== Oryza sativa Os05g0168800 – Os05g0168800 protein [Q60DT8] ==

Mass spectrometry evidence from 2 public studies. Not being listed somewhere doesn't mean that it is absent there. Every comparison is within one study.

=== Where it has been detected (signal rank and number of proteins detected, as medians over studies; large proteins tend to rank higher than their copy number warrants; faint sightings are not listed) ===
• cultured cells: #910 of 1900 (1 study)
• shoot: #2100 of 4300 (1 study)
• shoot (Oryza sativa with Rhizoctonia solani): #2300 of 4300 (1 study)